Title: TXNDC12, Thioredoxin domain containing 12 in Chlorocebus sabaeus

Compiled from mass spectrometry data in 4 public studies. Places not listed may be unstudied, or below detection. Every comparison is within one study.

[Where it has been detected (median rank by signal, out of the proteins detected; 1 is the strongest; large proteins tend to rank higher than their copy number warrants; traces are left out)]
- Vero E6 cells  #780 of 5100 (2 studies, 490 to 1100)
- COS-7 cells  #1400 of 7900 (1 study)
- Vero E6 cells (Chlorocebus sabaeus with Severe acute respiratory syndrome coronavirus 2)  #1100 of 4400 (3 studies, 870 to 1300)